# Sus scrofa transcription factor EB (TFEB)

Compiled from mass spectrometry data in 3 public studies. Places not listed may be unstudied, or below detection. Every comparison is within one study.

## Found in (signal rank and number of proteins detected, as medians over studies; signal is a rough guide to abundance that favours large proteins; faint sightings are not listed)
* right ventricle [#2600 of 5000 (1 study)]
* left atrium [#2800 of 5200 (1 study)]
* left ventricle [#2900 of 5000 (1 study)]
* longissimus dorsi muscle [#3000 of 5100 (1 study)]
* right atrium [#3000 of 5200 (1 study)]

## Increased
* 6 months vs 0 months old, large-body Lijiang pigs [longissimus dorsi muscle of large-body Lijiang pigs]: 1.5x (n=3)

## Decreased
* Duchenne muscular dystrophy model (DMD exon 52 deletion) vs wild type [skeletal muscle (tibialis cranialis) of 3.5-month-old pigs]: 1.6x (n=3)